## TEX1, Trophozoite exported protein 1 in Plasmodium falciparum [Q6LFN2]

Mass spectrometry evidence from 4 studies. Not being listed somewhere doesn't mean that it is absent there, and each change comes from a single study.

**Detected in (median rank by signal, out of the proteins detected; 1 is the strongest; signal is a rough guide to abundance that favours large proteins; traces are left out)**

asexual blood stage (Plasmodium falciparum with Homo sapiens) | #1300 of 5900 (1 study)
gametocytes | #1100 of 4300 (1 study)
cultured cells | #1200 of 3800 (2 studies, 940 to 1500)
ookinetes | #840 of 1400 (1 study)